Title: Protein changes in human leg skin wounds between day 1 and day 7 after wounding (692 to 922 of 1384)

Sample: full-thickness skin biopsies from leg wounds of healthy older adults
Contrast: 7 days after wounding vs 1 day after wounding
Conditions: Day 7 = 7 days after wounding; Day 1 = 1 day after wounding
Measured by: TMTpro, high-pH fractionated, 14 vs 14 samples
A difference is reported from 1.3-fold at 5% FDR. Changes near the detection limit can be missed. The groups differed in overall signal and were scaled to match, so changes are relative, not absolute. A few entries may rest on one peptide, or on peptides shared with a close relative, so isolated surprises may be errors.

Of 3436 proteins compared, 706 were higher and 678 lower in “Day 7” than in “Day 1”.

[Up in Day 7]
symbol	name	fold	consistent_replicates
PLBD1	Phospholipase B-like 1	1.5×	13/14
LMAN1	Protein ERGIC-53	1.5×	14/14
GYPA	Glycophorin-A	1.5×	11/14
MCM2	DNA replication licensing factor MCM2	1.5×	14/14
RRS1	Ribosome biogenesis regulatory protein homolog	1.5×	14/14
HK2	Hexokinase-2	1.5×	9/9
PFN1	Profilin-1	1.5×	14/14
NDUFA11	NADH dehydrogenase [ubiquinone] 1 alpha subcomplex subunit 11	1.5×	9/9
QARS1	Glutamine--tRNA ligase	1.5×	14/14
CYP27C1	Cytochrome P450 27C1	1.5×	12/14
CRTAP	Cartilage-associated protein	1.5×	13/14
LAMC2	Laminin subunit gamma-2	1.5×	13/14
DHX38	Pre-mRNA-splicing factor ATP-dependent RNA helicase PRP16	1.5×	9/9
CLPP	ATP-dependent Clp protease proteolytic subunit, mitochondrial	1.5×	7/9
GLRX3	Glutaredoxin-3	1.5×	14/14
CD5L	CD5 antigen-like	1.5×	13/14
IGHV3-23	Immunoglobulin heavy variable 3-23	1.5×	10/10
IGHV3-43D	Immunoglobulin heavy variable 3-43D	1.5×	8/9
MTM1	Myotubularin	1.5×	9/9
UAP1	UDP-N-acetylhexosamine pyrophosphorylase	1.5×	14/14
RPAP3	RNA polymerase II-associated protein 3	1.5×	9/9
CTSL	Procathepsin L	1.5×	12/14
SERPINH1	Serpin H1	1.5×	12/14
ERLIN1	Erlin-1	1.5×	10/10
COG4	Conserved oligomeric Golgi complex subunit 4	1.5×	9/9
TIAL1	Nucleolysin TIAR	1.5×	8/9
IGHV3-16	Probable non-functional immunoglobulin heavy variable 3-16	1.5×	10/10
EIF3E	Eukaryotic translation initiation factor 3 subunit E	1.5×	14/14
LAMB3	Laminin subunit beta-3	1.5×	13/14
ARPC3	Actin-related protein 2/3 complex subunit 3	1.5×	14/14
CRLF3	Cytokine receptor-like factor 3	1.5×	10/14
PYGL	Glycogen phosphorylase, liver form	1.5×	14/14
ME2	NAD-dependent malic enzyme, mitochondrial	1.5×	9/9
RP2	Protein XRP2	1.5×	13/14
RAB7A	Ras-related protein Rab-7a	1.5×	14/14
MAP2K3	Dual specificity mitogen-activated protein kinase kinase 3	1.5×	8/9
LANCL2	LanC-like protein 2	1.5×	7/9
OSTF1	Osteoclast-stimulating factor 1	1.5×	14/14
IGHV3-15	Immunoglobulin heavy variable 3-15	1.5×	12/14
ELMO2	Engulfment and cell motility protein 2	1.5×	12/14
CLUH	Clustered mitochondria protein homolog	1.5×	9/9
CAB39	Calcium-binding protein 39	1.5×	14/14
DYNC1H1	Cytoplasmic dynein 1 heavy chain 1	1.5×	14/14
MXRA5	Matrix-remodeling-associated protein 5	1.5×	9/9
SF3B3	Splicing factor 3B subunit 3	1.5×	14/14
ATP6V1C1	V-type proton ATPase subunit C 1	1.5×	13/14
G3BP2	Ras GTPase-activating protein-binding protein 2	1.5×	14/14
PI4K2A	Phosphatidylinositol 4-kinase type 2-alpha	1.5×	9/9
VSNL1	Visinin-like protein 1	1.5×	12/14
RMDN3	Regulator of microtubule dynamics protein 3	1.5×	14/14
AGFG1	Arf-GAP domain and FG repeat-containing protein 1	1.5×	14/14
IGHV4-34	Immunoglobulin heavy variable 4-34	1.5×	10/14
SRPRB	Signal recognition particle receptor subunit beta	1.5×	14/14
ACTR3	Actin-related protein 3	1.5×	14/14
ECPAS	Proteasome adapter and scaffold protein ECM29	1.5×	14/14
ACAP2	Arf-GAP with coiled-coil, ANK repeat and PH domain-containing protein 2	1.5×	10/10
HBS1L	HBS1-like protein	1.5×	9/9
NUDT19	Acyl-coenzyme A diphosphatase NUDT19	1.5×	12/14
FBP2	Fructose-1,6-bisphosphatase isozyme 2	1.5×	9/10
APBB1IP	Amyloid beta A4 precursor protein-binding family B member 1-interacting protein	1.5×	14/14
DAPK3	Death-associated protein kinase 3	1.5×	8/9
PON1	Serum paraoxonase/arylesterase 1	1.5×	14/14
EIF2S3	Eukaryotic translation initiation factor 2 subunit 3	1.5×	14/14
CPN1	Carboxypeptidase N catalytic chain	1.5×	13/14
LTA4H	Leukotriene A-4 hydrolase	1.5×	14/14
PSME3	Proteasome activator complex subunit 3	1.5×	14/14
STT3B	Dolichyl-diphosphooligosaccharide--protein glycosyltransferase subunit STT3B	1.5×	12/14
CD1C	T-cell surface glycoprotein CD1c	1.5×	9/10
TCN1	Transcobalamin-1	1.5×	9/9
ABCF2	ATP-binding cassette sub-family F member 2	1.5×	8/9
NEDD4	E3 ubiquitin-protein ligase NEDD4	1.5×	14/14
RAB3GAP1	Rab3 GTPase-activating protein catalytic subunit	1.5×	10/10
COPS6	COP9 signalosome complex subunit 6	1.5×	13/14
HSD17B4	Peroxisomal multifunctional enzyme type 2	1.5×	14/14
GFPT1	Glutamine--fructose-6-phosphate aminotransferase [isomerizing] 1	1.5×	14/14
GYPC	Glycophorin-C	1.5×	8/9
EIF3L	Eukaryotic translation initiation factor 3 subunit L	1.5×	14/14
RFC5	Replication factor C subunit 5	1.5×	9/9
ANKHD1	Ankyrin repeat and KH domain-containing protein 1	1.4×	13/14
BLVRA	Biliverdin reductase A	1.4×	14/14
CUL1	Cullin-1	1.4×	8/10
RPL12	Large ribosomal subunit protein uL11	1.4×	14/14
SELENOF	Selenoprotein F	1.4×	13/14
PLOD1	Procollagen-lysine,2-oxoglutarate 5-dioxygenase 1	1.4×	13/14
HDAC1	Histone deacetylase 1	1.4×	9/9
SERPINA3	Alpha-1-antichymotrypsin	1.4×	12/14
TOMM40	Mitochondrial import receptor subunit TOM40 homolog	1.4×	13/14
SAA4	Serum amyloid A-4 protein	1.4×	11/14
CNN2	Calponin-2	1.4×	14/14
IFIT1	Antiviral innate immune response effector IFIT1	1.4×	9/9
STX11	Syntaxin-11	1.4×	8/9
ACSL4	Long-chain-fatty-acid--CoA ligase 4	1.4×	14/14
HLA-DPB1	HLA class II histocompatibility antigen, DP beta 1 chain	1.4×	9/9
NLRP6	NACHT, LRR and PYD domains-containing protein 6	1.4×	13/14
LSM1	U6 snRNA-associated Sm-like protein LSm1	1.4×	9/10
PSMD2	26S proteasome non-ATPase regulatory subunit 2	1.4×	14/14
CORO7	Coronin-7	1.4×	14/14
PSMD6	26S proteasome non-ATPase regulatory subunit 6	1.4×	14/14
DHX9	ATP-dependent RNA helicase A	1.4×	14/14
SLFN5	Schlafen family member 5	1.4×	14/14
DAD1	Dolichyl-diphosphooligosaccharide--protein glycosyltransferase subunit DAD1	1.4×	13/14
AMPD2	AMP deaminase 2	1.4×	13/14
C7	Complement component C7	1.4×	13/14
PSMF1	Proteasome inhibitor PI31 subunit	1.4×	12/14
RAB10	Ras-related protein Rab-10	1.4×	13/14
AP1M1	AP-1 complex subunit mu-1	1.4×	14/14
RPL5	Large ribosomal subunit protein uL18	1.4×	14/14
RAB18	Ras-related protein Rab-18	1.4×	14/14
PRPSAP2	Phosphoribosyl pyrophosphate synthase-associated protein 2	1.4×	13/14
LRPPRC	Leucine-rich PPR motif-containing protein, mitochondrial	1.4×	14/14
TPP2	Tripeptidyl-peptidase 2	1.4×	14/14
TGFB1	Transforming growth factor beta-1 proprotein	1.4×	8/9
GLRX	Glutaredoxin-1	1.4×	14/14
VASP	Vasodilator-stimulated phosphoprotein	1.4×	14/14
LPCAT2	Lysophosphatidylcholine acyltransferase 2	1.4×	14/14
DR1	Protein Dr1	1.4×	7/9

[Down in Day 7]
gene	description	fold	consistent_replicates
ANXA5	Annexin A5	1.6×	14/14
PMVK	Phosphomevalonate kinase	1.6×	14/14
WASHC2C	WASH complex subunit 2C	1.6×	9/9
SCRN1	Secernin-1	1.6×	14/14
GSN	Gelsolin	1.6×	14/14
PGM5	Phosphoglucomutase-like protein 5	1.6×	11/14
SPARCL1	SPARC-like protein 1	1.6×	9/9
CBR1	Carbonyl reductase [NADPH] 1	1.6×	14/14
CRYZ	Quinone oxidoreductase	1.6×	14/14
RUFY2	RUN and FYVE domain-containing protein 2	1.6×	12/14
LY6D	Lymphocyte antigen 6D	1.6×	13/14
EFEMP2	EGF-containing fibulin-like extracellular matrix protein 2	1.6×	14/14
NUDT5	ADP-sugar pyrophosphatase	1.6×	14/14
COX8A	Cytochrome c oxidase subunit 8A, mitochondrial	1.6×	7/9
GSTM2	Glutathione S-transferase Mu 2	1.6×	14/14
OPTN	Optineurin	1.6×	14/14
FYCO1	FYVE and coiled-coil domain-containing protein 1	1.6×	14/14
FHL2	Four and a half LIM domains protein 2	1.6×	14/14
LASP1	LIM and SH3 domain protein 1	1.6×	14/14
GSS	Glutathione synthetase	1.6×	14/14
CAVIN2	Caveolae-associated protein 2	1.6×	12/14
AHNAK2	Protein AHNAK2	1.6×	14/14
SORBS1	Sorbin and SH3 domain-containing protein 1	1.6×	14/14
FDXR	NADPH:adrenodoxin oxidoreductase, mitochondrial	1.6×	9/9
EFEMP1	EGF-containing fibulin-like extracellular matrix protein 1	1.6×	13/14
BABAM1	BRISC and BRCA1-A complex member 1	1.6×	9/9
ANXA2	Annexin A2	1.6×	14/14
CTTN	Src substrate cortactin	1.6×	14/14
RPS27L	Ribosomal protein eS27-like	1.6×	9/9
PDLIM3	PDZ and LIM domain protein 3	1.6×	13/14
DSC1	Desmocollin-1	1.6×	13/14
NDRG2	Protein NDRG2	1.6×	14/14
LSM3	U6 snRNA-associated Sm-like protein LSm3	1.6×	14/14
EPHX2	Bifunctional epoxide hydrolase 2	1.6×	14/14
SARS2	Serine--tRNA ligase, mitochondrial	1.6×	13/14
COL17A1	Collagen alpha-1(XVII) chain	1.6×	11/14
SCRN2	Secernin-2	1.5×	13/14
CXCL12	Stromal cell-derived factor 1	1.5×	14/14
SORBS3	Vinexin	1.5×	14/14
BASP1	Brain acid soluble protein 1	1.5×	14/14
NPEPL1	Probable aminopeptidase NPEPL1	1.5×	14/14
MAPRE3	Microtubule-associated protein RP/EB family member 3	1.5×	9/9
CSMD3	CUB and sushi domain-containing protein 3	1.5×	7/9
MRC2	C-type mannose receptor 2	1.5×	14/14
TIMM9	Mitochondrial import inner membrane translocase subunit Tim9	1.5×	14/14
GSR	Glutathione reductase, mitochondrial	1.5×	14/14
AKR1C3	Aldo-keto reductase family 1 member C3	1.5×	14/14
SSB	Lupus La protein	1.5×	14/14
CWC15	Spliceosome-associated protein CWC15 homolog	1.5×	13/14
RPS26	Small ribosomal subunit protein eS26	1.5×	13/14
MYBPC2	Myosin-binding protein C, fast-type	1.5×	14/14
WASF2	Actin-binding protein WASF2	1.5×	13/14
KANK3	KN motif and ankyrin repeat domain-containing protein 3	1.5×	9/9
DDX19A	ATP-dependent RNA helicase DDX19A	1.5×	9/10
CILP	Cartilage intermediate layer protein 1	1.5×	13/14
PPIG	Peptidyl-prolyl cis-trans isomerase G	1.5×	9/9
TFAM	Transcription factor A, mitochondrial	1.5×	9/9
SARNP	SAP domain-containing ribonucleoprotein	1.5×	11/14
NDUFA6	NADH dehydrogenase [ubiquinone] 1 alpha subcomplex subunit 6	1.5×	9/9
PPA2	Inorganic pyrophosphatase 2, mitochondrial	1.5×	14/14
SPTAN1	Spectrin alpha chain, non-erythrocytic 1	1.5×	14/14
NEDD8	Ubiquitin-like protein NEDD8	1.5×	14/14
GAA	Lysosomal alpha-glucosidase	1.5×	14/14
CALM3	Calmodulin-3	1.5×	13/14
PPIH	Peptidyl-prolyl cis-trans isomerase H	1.5×	8/9
B2M	Beta-2-microglobulin	1.5×	14/14
TMPO	Lamina-associated polypeptide 2, isoforms beta/gamma	1.5×	14/14
MFAP2	Microfibrillar-associated protein 2	1.5×	11/14
COL5A1	Collagen alpha-1(V) chain	1.5×	11/14
BCAM	Basal cell adhesion molecule	1.5×	14/14
TRIM29	Tripartite motif-containing protein 29	1.5×	13/14
HP1BP3	Heterochromatin protein 1-binding protein 3	1.5×	14/14
MAP7	Ensconsin	1.5×	13/14
MFGE8	Lactadherin	1.5×	14/14
ICAM2	Intercellular adhesion molecule 2	1.5×	14/14
AKR1B1	Aldo-keto reductase family 1 member B1	1.5×	13/14
PHGDH	D-3-phosphoglycerate dehydrogenase	1.5×	14/14
NOLC1	Nucleolar and coiled-body phosphoprotein 1	1.5×	10/14
BLMH	Bleomycin hydrolase	1.5×	14/14
SART1	U4/U6.U5 tri-snRNP-associated protein 1	1.5×	9/10
SRP14	Signal recognition particle 14 kDa protein	1.5×	14/14
TSC22D2	TSC22 domain family protein 2	1.5×	9/9
CCDC50	Coiled-coil domain-containing protein 50	1.5×	9/9
SUSD2	Sushi domain-containing protein 2	1.5×	10/10
BGN	Biglycan	1.5×	11/14
COL6A1	Collagen alpha-1(VI) chain	1.5×	14/14
TSTD1	Thiosulfate:glutathione sulfurtransferase	1.5×	14/14
GRN	Progranulin	1.5×	12/14
AQP1	Aquaporin-1	1.5×	14/14
CYCS	Cytochrome c	1.5×	12/14
COL6A2	Collagen alpha-2(VI) chain	1.5×	14/14
DDAH2	Putative hydrolase DDAH2	1.5×	14/14
GGT5	Glutathione hydrolase 5 proenzyme	1.5×	14/14
SOS1	Son of sevenless homolog 1	1.5×	14/14
ALDH6A1	Methylmalonate-semialdehyde/malonate-semialdehyde dehydrogenase [acylating], mitochondrial	1.5×	14/14
HTATSF1	17S U2 SnRNP complex component HTATSF1	1.5×	9/9
DLD	Dihydrolipoyl dehydrogenase, mitochondrial	1.5×	14/14
FBLN1	Fibulin-1	1.5×	14/14
KANK2	KN motif and ankyrin repeat domain-containing protein 2	1.5×	13/14
WFDC12	WAP four-disulfide core domain protein 12	1.5×	13/14
SEPTIN7	Septin-7	1.5×	14/14
MAP2	Microtubule-associated protein 2	1.5×	10/14
ADI1	Acireductone dioxygenase	1.5×	14/14
CCDC9	Coiled-coil domain-containing protein 9	1.5×	8/9
CASK	Peripheral plasma membrane protein CASK	1.5×	12/14
ADH5	Alcohol dehydrogenase class-3	1.5×	14/14
FKBP9	Peptidyl-prolyl cis-trans isomerase FKBP9	1.5×	14/14
SH3GLB1	Endophilin-B1	1.5×	12/14
NDUFV3	NADH dehydrogenase [ubiquinone] flavoprotein 3, mitochondrial	1.5×	9/10
S100A6	Protein S100-A6	1.5×	14/14
ATP6V1G1	V-type proton ATPase subunit G 1	1.5×	13/14
ALDH7A1	Alpha-aminoadipic semialdehyde dehydrogenase	1.5×	14/14
NDUFAB1	Acyl carrier protein, mitochondrial	1.5×	14/14
FKBP7	Peptidyl-prolyl cis-trans isomerase FKBP7	1.5×	13/14
GLTP	Glycolipid transfer protein	1.5×	13/14